## Fam221a (Protein FAM221A) in Rattus norvegicus

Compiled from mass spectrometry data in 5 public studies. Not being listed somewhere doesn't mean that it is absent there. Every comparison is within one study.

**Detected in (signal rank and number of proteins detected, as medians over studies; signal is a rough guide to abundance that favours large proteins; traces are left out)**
  testis | #1300 of 3000 (4 studies, 1000 to 1400)
  spermatids | #2900 of 4200 (1 study)
  spermatocytes | #2900 of 4300 (1 study)

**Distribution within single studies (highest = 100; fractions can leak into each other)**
  testis 100

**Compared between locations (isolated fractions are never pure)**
  testis vs liver, both fresh frozen, in Rattus norvegicus: quantified only in testis frozen (n=4)